Title: Eukaryotic translation initiation factor 3 subunit A (CHLRE_13g564250v5), Chlamydomonas reinhardtii

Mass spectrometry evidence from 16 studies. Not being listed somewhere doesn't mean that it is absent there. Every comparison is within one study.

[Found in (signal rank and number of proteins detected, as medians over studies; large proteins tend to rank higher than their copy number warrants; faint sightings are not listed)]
* cultured cells	rank 480 of 2400 (14 studies, middle half 310 to 670)

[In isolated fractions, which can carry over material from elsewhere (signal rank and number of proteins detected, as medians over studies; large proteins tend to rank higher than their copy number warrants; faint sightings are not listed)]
* cultured cells, membranes	rank 49 of 1800 (1 study)
* cultured cells, thylakoids	rank 310 of 2200 (1 study)

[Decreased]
* very low CO2 (24 h) vs high CO2, in CP12 deletion mutant — Chlamydomonas reinhardtii CC-4349 cells grown photoautotrophically — 1.5× (n=6)